== Glycine max GLYMA_05G022200 (Chaperone protein ClpB1) ==

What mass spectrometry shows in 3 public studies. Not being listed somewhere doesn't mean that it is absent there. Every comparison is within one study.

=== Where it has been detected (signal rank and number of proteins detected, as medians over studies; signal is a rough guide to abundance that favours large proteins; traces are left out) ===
- tofu | #580 of 1300 (1 study)
- miso (microbial community with Glycine max) | #620 of 1200 (1 study)
- radicle | #1300 of 3100 (1 study)
- root | #3700 of 5500 (1 study)